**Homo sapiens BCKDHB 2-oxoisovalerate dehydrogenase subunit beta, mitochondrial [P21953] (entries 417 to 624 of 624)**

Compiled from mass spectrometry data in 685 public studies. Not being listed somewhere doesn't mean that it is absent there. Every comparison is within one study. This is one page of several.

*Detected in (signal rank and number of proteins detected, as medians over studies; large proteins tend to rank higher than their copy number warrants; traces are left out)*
* OV231 cells; rank 4300 of 7200 (1 study)
* embryoid bodies; rank 4300 of 7200 (1 study)
* BLM cells; rank 4500 of 7700 (1 study)
* WM239A cells; rank 4300 of 7200 (1 study)
* HaCaT cells; rank 4400 of 7500 (4 studies, 2700 to 5900)
* lung tumor; rank 3800 of 5700 (4 studies, 2100 to 4700)
* NB4 cells; rank 4000 of 6000 (1 study)
* SIG-M5 cells; rank 3900 of 5800 (1 study)
* A-498 cells; rank 4400 of 7400 (1 study)
* SCaBER cells; rank 3800 of 5400 (1 study)
* DU145 cells; rank 4000 of 6000 (1 study)
* LPS141 cells; rank 4200 of 6600 (1 study)
* SK-N-BE(2) cells (Homo sapiens with Human alphaherpesvirus 3); rank 3900 of 5600 (1 study)
* OCI-AML5 cells; rank 4000 of 5900 (1 study)
* Hs 578T cells; rank 4000 of 5800 (1 study)
* gastric cancer cell lines; rank 4500 of 7500 (1 study)
* HCT116 cells; rank 4800 of 8300 (5 studies, 3800 to 6000)
* cancer cell lines; rank 4300 of 6600 (1 study)
* SK-MEL-28 cells; rank 5600 of 11000 (1 study)
* HMC3 cells; rank 4800 of 8100 (2 studies, 4100 to 5500)
* renal proximal tubular epithelial cells; rank 4600 of 7500 (1 study)
* cortical organoids; rank 4200 of 6100 (1 study)
* urothelial cells; rank 4700 of 7500 (1 study)
* A549-hACE2 cells; rank 4400 of 6700 (1 study)
* SK-MEL-2 cells; rank 4900 of 8000 (1 study)
* tumor; rank 4300 of 6200 (1 study)
* 1321N1 cells; rank 5700 of 11000 (1 study)
* osteosarcoma cells; rank 4600 of 7100 (1 study)
* glioma stem cells; rank 4600 of 7000 (3 studies, 1500 to 5000)
* MEL202 R625G-DEG cells; rank 4900 of 7900 (1 study)
* A549 cells (Homo sapiens with Influenza A virus); rank 5200 of 8800 (2 studies, 5000 to 5400)
* A549-hACE2 cells (Homo sapiens with Severe acute respiratory syndrome coronavirus 2); rank 4600 of 6700 (1 study)
* urothelial cells (Homo sapiens with BK polyomavirus); rank 4900 of 7500 (1 study)
* renal proximal tubular epithelial cells (Homo sapiens with BK polyomavirus); rank 4900 of 7500 (1 study)
* NCI-H1975 cells; rank 5000 of 7900 (1 study)
* THP-1 macrophages (Homo sapiens with Vaccinia virus); rank 4800 of 7200 (1 study)
* fibroblasts (Homo sapiens with Human betaherpesvirus 5); rank 4800 of 6900 (1 study)
* KBM-7 cells; rank 5000 of 7500 (1 study)
* osteoblasts; rank 4900 of 7100 (1 study)
* cardiac endothelial cells; rank 5400 of 8400 (1 study)
* KCNR cells; rank 5500 of 8700 (1 study)
* liver endothelial cells; rank 5400 of 8400 (1 study)
* SK-MEL-147 cells; rank 5500 of 8000 (1 study)
* Mast97 cells; rank 5800 of 8700 (1 study)
* aortic endothelial cells; rank 5800 of 8600 (1 study)
* brain endothelial cells; rank 5800 of 8500 (1 study)
* lung endothelial cells; rank 5900 of 8500 (1 study)
* head and neck squamous cell carcinoma tumor; rank 6200 of 9200 (1 study)

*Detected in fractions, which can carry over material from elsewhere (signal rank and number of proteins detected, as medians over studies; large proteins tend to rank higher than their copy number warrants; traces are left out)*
* liver, mitochondria; rank 96 of 480 (1 study)
* MM.1S cells, cell surface; rank 380 of 2900 (1 study)
* SH-SY5Y cells, mitochondria; rank 420 of 3000 (1 study)
* HepG2 cells, mitochondria; rank 350 of 1700 (1 study)
* HEK293T cells, mitochondria; rank 480 of 2800 (1 study)
* AMO-1 cells, cell surface; rank 690 of 3400 (1 study)
* HEK293 cells, mitochondria; rank 660 of 2800 (5 studies, 220 to 1100)
* K562 cells, mitochondria; rank 710 of 3100 (1 study)
* EBV B lymphoblastoid cells, cell surface; rank 690 of 2700 (1 study)
* liver, low-speed pellet; rank 880 of 3600 (1 study)
* angular gyrus, sarkosyl-insoluble fraction; rank 1900 of 7500 (1 study)
* engineered vascular tissue, ECM-enriched extract (guanidine); rank 2200 of 7800 (1 study)

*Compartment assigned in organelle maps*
* mitochondrion; U2OS cells, NCI-H2009 cells, Flp-In 293 cells, MRC-5 cells, fibroblasts, liver, HEK293 cells, SGBS adipocytes, THP-1 cells, iNeurons, iPSC-CMs

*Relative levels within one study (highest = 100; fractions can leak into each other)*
* autonomic ganglia cancer cell lines 100, biliary tract cancer cell lines 93, prostate cancer cell lines 93, soft tissue cancer cell lines 83, down to pleura cancer cell lines 33
* SK-BR-3 cells 100, HCC1937 cells 90, MCF7 cells 74, LCC2 cells 66, down to HCC1187 cells 50
* HCC1419 cells 100, T47D cells 52, MDA-MB-157 cells 39, HCC1143 cells 38, down to SUM149PT cells 22
* MDA-MB-468 cells 100, HCC2157 cells 90, SUM185PE cells 59, MDA-MB-453 cells 57, down to BT-549 cells 39
* hepatocytes 100, Kupffer cells 5, hepatic stellate cells 3, liver sinusoidal endothelial cells 1
* embryoid bodies 100, foreskin fibroblasts 65, embryonic stem cells 52
* EBV B lymphoblastoid cells cell surface 100, BEL-1 cells cell surface 14, REH cells cell surface 13, RS4;11 cells cell surface 13, down to BV-173 cells cell surface 8
* Kasumi-1 cells 100, MOLM-13 cells 95, HL-60 cells 91, ME-1 cells 82, down to SET-2 cells 12
* RPMI-7951 cells 100, SK-MEL-3 cells 91, G-361 cells 62, SK-MEL-1 cells 57, down to SH-4 cells 36
* COG-LL-355h cells 100, MHH-CALL-4 cells 98, Kasumi-9 cells 94, KARPAS-45 cells 86, down to MOLT-3 cells 45
* white adipose tissue 100, stromal vascular fraction 66
* RPE1 cells 100, HEK293T cells 94, U2OS cells 59, HCT116 cells 35
* PLC/PRF/5 cells 100, HepG2 cells 57, SNU-182 cells 48, HuH-1 cells 38, down to PH5CH hepatocytes 17
* Jurkat cells 100, A431 cells 88, NCI-H2030 cells 73, BLM cells 73, down to K562 cells 35
* HPAC cells 100, MIA PaCa-2 cells 76, Panc 10.05 cells 31, PANC-1 cells 19, down to SW1990 cells 1
* LNCaP cells 100, GAMG cells 55, Jurkat cells 20, RKO cells 18, down to A549 cells 3
* PLC/PRF/5 cells 100, HepG2 cells 57, SNU-182 cells 48, HuH-1 cells 38, down to PH5CH-LTm cells 2
* CaOV3 cells 100, KURAMOCHI cells 57, OVSAHO cells 37, SK-OV-3 cells 29, down to ES-2 cells 10
* MOLM-16 cells 100, NOMO-1 cells 91, K562 cells 42
* fractions of MDA-MB-231 cells: motile vesicles 100, large extracellular vesicles 63, blebbisomes 43

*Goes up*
* human 1BR3-hTERT immortalized fibroblasts | 6 Gy irradiation (48 h) vs untreated, in PBRM1 knockout cells | 1.6× (n=2)
* primary human intrahepatic cholangiocytes grown in culture | 3 µM Compound X (18 h) vs DMSO vehicle | 1.5× (n=3)
* 10-week cortical organoids differentiated from human induced pluripotent stem cells vs human induced pluripotent stem cells (UCLiOO017-A-1 line) | cortical organoids (IDMA medium) vs undifferentiated iPSCs | quantified only in IDMA organoid (n=3)
* 10-week cortical organoids differentiated from human induced pluripotent stem cells vs human induced pluripotent stem cells (UCLiOO017-A-1 line) | cortical organoids (BrainPhys medium) vs undifferentiated iPSCs | quantified only in BrainPhys organoid (n=3)
* human neocortex-derived neuroepithelial stem cell cultures | 30 days of differentiation vs undifferentiated stem cells | 1.8× (n=3)
* human neocortex-derived neuroepithelial stem cell cultures | 60 days of differentiation vs undifferentiated stem cells | 2.3× (n=3)
* human neocortex-derived neuroepithelial stem cell cultures | 90 days of differentiation vs undifferentiated stem cells | 1.9× (n=3)
* human neocortex-derived neuroepithelial stem cell cultures | 120 days of differentiation vs undifferentiated stem cells | 2.4× (n=2)
* adipocytes differentiated in culture from stromal vascular fraction cells of human subcutaneous adipose tissue | rosiglitazone vs solvent control | 10× (n=7)
* embryoid bodies differentiated from human H9 embryonic stem cells vs human H9 embryonic stem cells | embryoid body differentiation vs undifferentiated stem cells | 1.4× (n=3)
* embryoid bodies differentiated from human HS980 embryonic stem cells vs human HS980 embryonic stem cells | embryoid body differentiation vs undifferentiated stem cells | 1.9× (n=3)
* human EW-1 Ewing sarcoma cells with doxycycline-inducible EWSR1-FLI1 shRNA | doxycycline-induced EWSR1-FLI1 knockdown vs untreated | 1.5× (n=3)
* human HEK293T cells | abasic-modified miR-34a vs negative control siRNA | 1.3× (n=5)
* human induced pluripotent stem cells undergoing hepatogenic differentiation | day 12 of hepatogenic differentiation vs day 0 undifferentiated | 1.7× (n=4)
* human induced pluripotent stem cells undergoing hepatogenic differentiation | day 12 of HC3X differentiation vs day 0 undifferentiated | 2.9× (n=4)
* human induced pluripotent stem cells undergoing hepatogenic differentiation | day 20 of HC3X differentiation vs day 0 undifferentiated | 2.8× (n=4)
* human HL-60 acute myeloid leukemia cells | venetoclax-azacitidine resistant subline vs parental | 1.8× (n=4)
* human HMC3 microglial cells | Torin2 (24 h) vs DMSO | 1.6× (n=3)
* induced hepatocytes differentiated from human iPSCs in culture vs human induced pluripotent stem cells | induced hepatocytes vs iPSCs, both control | 2.3× (n=5)
* H9 human embryonic stem cells differentiating into induced neurons by NGN2 induction | day 1 vs day 0 of neuronal differentiation | 1.5× (n=2)
* H9 human embryonic stem cells differentiating into induced neurons by NGN2 induction | day 2 vs day 0 of neuronal differentiation | 1.9× (n=2)
* H9 human embryonic stem cells differentiating into induced neurons by NGN2 induction | day 4 vs day 0 of neuronal differentiation | 2.2× (n=2)
* H9 human embryonic stem cells differentiating into induced neurons by NGN2 induction | day 6 vs day 0 of neuronal differentiation | 1.7× (n=2); this study has 4 more such comparisons
* human iPSC-derived NGN2-induced glial-free excitatory neurons (igNeurons) differentiated from iPSCs | 9 days of differentiation vs undifferentiated iPSCs | 2.1× (n=3)
* human iPSC-derived NGN2-induced glial-free excitatory neurons (igNeurons) differentiated from iPSCs | day 40 neurons vs undifferentiated iPSCs | 3.3× (n=3)
* human iPSC-derived cells carrying doxycycline-inducible NGN2, cultured feeder-free | day 7 of neuronal induction vs undifferentiated iPSCs | 1.9× (n=3)
* human iPSC-derived cells carrying doxycycline-inducible NGN2, cultured feeder-free | day 14 of neuronal induction vs undifferentiated iPSCs | 2× (n=3)
* human iPSC-derived cardiomyocytes | day 60 vs day 5 of maturation, wild type | 3.4× (n=3)
* human iPSC-derived cardiomyocytes | day 60 vs day 5 of maturation, cTnC D65A mutant | 3.3× (n=3)
* human KOLF2.1J iPSCs differentiated into neurons in culture | day 3 of neuronal differentiation vs undifferentiated iPSCs | 1.7× (n=5)
* human KOLF2.1J iPSCs differentiated into neurons in culture | day 7 of neuronal differentiation vs undifferentiated iPSCs | 1.8× (n=5)
* human KOLF2.1J iPSCs differentiated into neurons in culture | day 10 of neuronal differentiation vs undifferentiated iPSCs | 1.6× (n=5)
* human KOLF2.1J iPSCs differentiated into neurons in culture | day 14 of neuronal differentiation vs undifferentiated iPSCs | 1.5× (n=5)
* human KOLF2.1J iPSCs differentiated into neurons in culture | day 21 of neuronal differentiation vs undifferentiated iPSCs | 1.6× (n=5)
* human NGN3-inducible iPSC-derived neurons (NGN3m line) differentiated in culture | day 5 vs day 0 of doxycycline-induced NGN3 differentiation | 1.6× (n=3)
* human NGN3-inducible iPSC-derived neurons (NGN3m line) differentiated in culture | day 5 vs day 3 of doxycycline-induced NGN3 differentiation | 2.8× (n=3)
* human Ff-I01 iPSCs differentiated into hepatocyte-like cells in 2D culture | day 13 of differentiation vs day 0 iPSCs | 1.6× (n=3)
* human Ff-I01 iPSCs differentiated into hepatocyte-like cells in 2D culture | day 17 of differentiation vs day 0 iPSCs | 2.5× (n=2)
* immortalized human KM155C25 skeletal muscle satellite cells | differentiation day 1 (24 h) vs proliferating myoblasts (day -1) | 1.3× (n=3)
* immortalized human KM155C25 skeletal muscle satellite cells | differentiation day 2 (48 h) vs proliferating myoblasts (day -1) | 1.5× (n=3)
* immortalized human KM155C25 skeletal muscle satellite cells | differentiation day 3 (72 h) vs proliferating myoblasts (day -1) | 1.5× (n=3)
* immortalized human KM155C25 skeletal muscle satellite cells | differentiation day 4 (96 h) vs proliferating myoblasts (day -1) | 1.5× (n=3)
* fresh-frozen tumour tissue from patients with liver or bile duct cancers | hepatocellular carcinoma vs intrahepatic cholangiocarcinoma on normal liver | 2.9× (n=6)
* human LNCaP prostate cancer cells grown as 3D organoids in matrix | apalutamide-resistant vs parental | 3× (n=4)
* human LNCaP cells | compound T (48 h) vs DMSO | 1.5× (n=3)
* human LUHMES cells differentiated towards neurons in culture | day 15 of differentiation vs day 0, wild type | 2.2× (n=3)
* human MDA-MB-231 breast cancer cells | palbociclib (7 days) vs DMSO, in serum-containing medium | 1.9× (n=2)
* human MDA-MB-231 breast cancer cells | palbociclib (7 days) vs DMSO, serum-free medium for the last 24 h | 1.8× (n=3)
* human MHH-ES-1 Ewing sarcoma cells with doxycycline-inducible EWSR1-FLI1 shRNA | doxycycline-induced EWSR1-FLI1 knockdown vs untreated | 1.5× (n=3)
* human PANC-1 pancreatic cancer cells | RMC-7977 (168 h) vs DMSO | 1.6× (n=3)
* pancreatic cells differentiated in vitro from human embryonic stem cell line HUES8 | day 59 duct-like organoids vs day 13 pancreatic progenitors | 1.8× (n=3)
* human PaTu-8988T pancreatic cancer cells | 5 uM brequinar (24 h) vs DMSO | 1.3× (n=3)
* human RC-K8 lymphoma cell clones | ZNF217 knockout vs wild type | 1.5× (n=4)
* human ReNcell neural stem cells differentiated into neurons | day 3 vs day 0 of neuronal induction, 2D culture | 1.6× (n=2)
* human ReNcell neural stem cells differentiated into neurons | day 8 vs day 0 of neuronal induction, 2D culture | 2.3× (n=2)
* human ReNcell neural stem cells differentiated into neurons | day 18 vs day 0 of neuronal induction, 2D culture | 2.6× (n=2)
* human ReNcell neural stem cells differentiated into neurons | day 3 vs day 0 of neuronal induction, 3D culture | 1.6× (n=2); this study has 2 more such comparisons
* human SH-SY5Y neuroblastoma cells | retinoic acid in 10% FBS for 6 days vs undifferentiated | 1.7× (n=3)
* human SH-SY5Y neuroblastoma cells | differentiation for 10 days vs undifferentiated, wild type | 1.5× (n=3)
* vastus lateralis skeletal muscle of adult men | long-term endurance training vs untrained, in men | 1.7× (n=9)
* vastus lateralis skeletal muscle of adult women | long-term endurance training vs untrained, in women | 1.8× (n=8)
* skin tape strips from adults with moderate-to-severe atopic dermatitis, abrocitinib arm | abrocitinib 4 weeks vs before treatment, lesional skin | 4.2× (n=11)
* patient-derived SU-DIPGXIII diffuse midline glioma cells | FB23-2 (8 µM, 24 h) vs DMSO | 1.6× (n=3)
* human SUM159 breast cancer cells | MZ1-resistant vs parental | 2.3× (n=4)
* human SW620 colorectal adenocarcinoma cells vs human SW480 colorectal adenocarcinoma cells | SW620 vs SW480 cells | 1.4× (n=3)
* PMA-differentiated human THP-1 macrophages | MVA infection (12 h) vs mock-infected (12 h) | 1.7× (n=2)
* PMA-differentiated human THP-1 macrophages | MVA infection with cytosine arabinoside (12 h) vs mock-infected (12 h) | 1.6× (n=2)
* human naive pluripotent stem cells differentiated in 2D culture toward trophectoderm | 2% DMSO vs N2B27 medium without DMSO | 2.8×
* human U937 promonocytic cells | DON vs untreated | 1.5× (n=3)
* human U937 promonocytic cells | DON plus prostratin vs untreated | 1.5× (n=3)
* human WaGa Merkel cell carcinoma cells | TA shRNA knockdown vs no knockdown, both with doxycycline for 9 days | 1.6× (n=3)

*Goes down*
* human ASC/TERT1 adipose-derived mesenchymal stem cells carrying a control shRNA vector | osteogenic induction for 14 days vs growth medium (day 0), control shRNA cells | 1.5× (n=3)
* primary human brain astrocytes cultured from healthy cortical tissue | SARS-CoV-2 infection vs mock | 1.4× (n=3)
* primary B cells isolated from human peripheral blood and cultured | EBV infection (2 days) vs uninfected | 1.6× (n=3)
* primary B cells isolated from human peripheral blood and cultured | EBV infection (4 days) vs uninfected | 2.3× (n=3)
* primary B cells isolated from human peripheral blood and cultured | EBV infection (7 days) vs uninfected | 2.4× (n=3)
* primary B cells isolated from human peripheral blood and cultured | EBV infection (14 days) vs uninfected | 1.8× (n=3)
* engineered cardiac microtissues from human embryonic stem cell-derived cardiomyocytes and fibroblasts | hESC-macrophage engraftment vs no macrophages, day 3 | 1.8× (n=7)
* engineered cardiac microtissues from human embryonic stem cell-derived cardiomyocytes and fibroblasts | hESC-macrophage engraftment vs no macrophages, day 14 | 1.6× (n=9)
* primary chronic lymphocytic leukemia B cells from peripheral blood of patients, cultured ex vivo | 48 h after BCR stimulation vs before stimulation | 1.6× (n=6)
* primary chronic lymphocytic leukemia B cells from peripheral blood of patients, cultured ex vivo | 96 h after BCR stimulation vs before stimulation | 2.2× (n=6)
* human DU145 prostate cancer cells | GC7 vs untreated | 2.3× (n=3)
* esophageal epithelial biopsies from adults | eosinophilic esophagitis vs healthy control | 1.9× (n=10)
* microdissected parenchymal regions of pancreas from pancreatic ductal adenocarcinoma patients | neoplastic parenchyma vs histologically healthy acinar parenchyma | 2.6× (n=9)
* frontal cortex tissue homogenates from human donors | Alzheimer's disease (Braak 4-6) vs non-demented controls (Braak 0-3) | 1.5× (n=30)
* human HCT116 colorectal cancer cells | BRG1 knockout after 8 months vs early time point | 1.4× (n=2)
* human HCT116 cells | indisulam (24 h) vs DMSO | 1.7× (n=6)
* NP-40-soluble fraction of human IMR90 lung fibroblasts | replicative senescent vs proliferative | 1.5× (n=4)
* human hiPSC-derived Ngn2-induced neurons vs human hiPSCs | Ngn2-induced neurons (18 days) vs hiPSCs | 3.1× (n=2)
* laser-microdissected inner epidermis (excluding stratum corneum) of human skin biopsies | lesional psoriasis skin vs healthy control skin | 1.5× (n=8)
* human Ff-I01 iPSCs differentiated into hepatocyte-like cells in 2D culture | day 4 of differentiation vs day 0 iPSCs | 2.1× (n=2)
* human Ff-I01 iPSCs differentiated into hepatocyte-like cells in 2D culture | day 7 of differentiation vs day 0 iPSCs | 1.7× (n=3)
* human K029A melanoma cells | pitavastatin plus GGPP vs pitavastatin alone, in BRAF-inhibitor resistant cells | 1.3× (n=3)
* human KGN granulosa tumor cells | PUM2 siRNA vs non-targeting siRNA | 1.6× (n=3)
* liver tissue from patients with hepatocellular carcinoma | hepatocellular carcinoma tumor vs adjacent non-tumor tissue | 4× (n=124)
* liver tissue of hepatocellular carcinoma patients | hepatocellular carcinoma tumor vs matched adjacent non-tumor tissue | 3.6× (n=8)
* immune cell-depleted cell pellets (tumor, hepatocyte and stromal cells) from liver tissue of patients with hepatocellular carcinoma | hepatocellular carcinoma tumor vs adjacent non-tumorous liver | 2.3× (n=29)
* RIPA-soluble protein fraction of human liver tissue | severe alcohol-related hepatitis vs healthy liver | 2.2× (n=11)
* RIPA-soluble protein fraction of human liver tissue | severe alcohol-related hepatitis vs alcohol-related cirrhosis | 1.8× (n=12)
* cytosolic fraction of human MB135 myoblasts with inducible PABPN1 Ala16 | doxycycline-induced expanded PABPN1 (Ala16) vs vehicle | 1.8× (n=3)
* formalin-fixed paraffin-embedded pancreas tissue from people | acinar cell carcinoma vs normal | 2× (n=9)
* formalin-fixed paraffin-embedded pancreas tissue from people | pancreatoblastoma vs normal | 2.4× (n=9)
* formalin-fixed paraffin-embedded pancreas tissue from people | pancreatic ductal adenocarcinoma vs normal | 2.9× (n=9)
* human PSN1 pancreatic cancer cells | JNJ-64619178 plus indisulam (96 h) vs DMSO | 1.6× (n=8)
* human induced pluripotent stem cell-derived retinal pigment epithelium monolayers | 48 h after enzymatic dissociation vs undissociated monolayer | 1.6× (n=3)
* human RKO colon carcinoma cells | vemurafenib-resistant vs vemurafenib-sensitive parental cells | 1.6× (n=7)
* human SH-SY5Y neuroblastoma cells | differentiated vs undifferentiated, wild type | 1.7× (n=3)
* human SKOV3-IP1 ovarian cancer cells | 500 nM decitabine vs untreated | 4.6× (n=3)
* chromatin fraction of human U2OS cells | H2O2 (60 min) vs untreated | 2.1× (n=4)
* tissue-engineered human veins | reconditioning with whole blood vs decellularized | 1.7× (n=15)

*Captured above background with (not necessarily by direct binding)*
* anti-FLAG pull-downs from human HaCaT keratinocytes expressing FLAG-tagged dengue virus envelope protein | E273T envelope pull-down vs control pull-down | quantified only in HaCaT E273T (n=3)
* GFP-Trap pull-downs from doxycycline-induced human Flp-In T-REx 293 cells | GFP-FIP200 pull-down vs GFP alone, EBSS starvation for 2 h | 2.9× (n=3)
* streptavidin pull-downs of biotinylated proteins from human HEK293 T-REx cells expressing miniTurboID-V5 | PRICKLE2 miniTurboID vs miniTurboID alone | 3.3× (n=5)

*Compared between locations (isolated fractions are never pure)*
* Homo sapiens CD4+ T cells | membrane/organelle fraction vs cytosol, resting cells | 4.1× higher (n=3)
* Homo sapiens | hepatic stellate cells vs hepatocytes | 33× lower (n=3)
* Homo sapiens | HepG2 cells vs PH5CH hepatocytes | 3.2× higher (n=3)
* Homo sapiens | HUVECs vs iPSCs | 1.8× lower (n=3)
* Homo sapiens | KURAMOCHI vs OVSAHO cells | 1.6× higher (n=6)
* Homo sapiens | KURAMOCHI vs NIHOVCAR3 cells | 2.8× higher (n=6)
* Homo sapiens | KURAMOCHI vs CAOV3 cells | 1.7× lower (n=6)
* Homo sapiens | liver sinusoidal endothelial cells vs hepatocytes | 85× lower (n=3)
* extracellular vesicles from human MDA-MB-231 breast cancer cells | MoVes vs small EVs | quantified only in MoVes (n=3)
* human neural stem cells | nucleus vs whole cell input | 1.6× lower (n=4)
* human neural stem cells | nucleus vs cytosol | 1.8× lower (n=4)
* Homo sapiens | hSYN1::dTomato+ neurons vs SOX2::EGFP+ progenitors at day 40 | 1.4× lower (n=3)
* Homo sapiens cell surface | RS4;11 B-ALL cells vs EBV B lymphoblastoid cells | 6.7× lower (n=3)
* Homo sapiens skeletal muscle | type II vs type I fibers, before training | 1.6× lower (n=12)